## Amino acids in skeletal muscle of CT26 tumour-bearing mice given 5-FU with or without BST204 (200 mg/kg)

BALB/c mice carrying subcutaneous CT26 colon carcinoma were treated with the chemotherapy drug 5-fluorouracil (5-FU), which in this model induces cachexia within days. One group also received BST204, an oral ginseng-derived preparation, at 200 mg/kg, and is compared here with mice given 5-FU alone. 5-FU is a pyrimidine analogue that blocks thymidylate synthase and RNA processing. Amino acids and related amines in muscle were measured by targeted mass spectrometry after phenylisothiocyanate derivatization.

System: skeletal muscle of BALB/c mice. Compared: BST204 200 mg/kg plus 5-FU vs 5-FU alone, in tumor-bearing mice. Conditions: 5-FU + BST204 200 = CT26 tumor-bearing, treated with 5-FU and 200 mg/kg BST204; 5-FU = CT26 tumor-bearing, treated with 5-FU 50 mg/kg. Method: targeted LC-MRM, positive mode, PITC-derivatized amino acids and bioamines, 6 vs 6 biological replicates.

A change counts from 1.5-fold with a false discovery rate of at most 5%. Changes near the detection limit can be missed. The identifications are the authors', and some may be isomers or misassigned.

Of 20 compounds tested, 1 was higher and 4 lower in “5-FU + BST204 200” than in “5-FU”.

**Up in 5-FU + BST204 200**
  4-Hydroxyproline; 3.5-fold

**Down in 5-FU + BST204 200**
  Methionine sulfoxide; 2.3-fold
  Valine; 1.7-fold
  Isoleucine; 1.7-fold
  Phenylalanine; 1.6-fold

4-Hydroxyproline, which is released mainly when collagen is broken down, is higher in muscle of mice that also received BST204. Methionine sulfoxide, an oxidation product of methionine, is lower, as are valine, isoleucine and phenylalanine. The muscle sampled is not specified.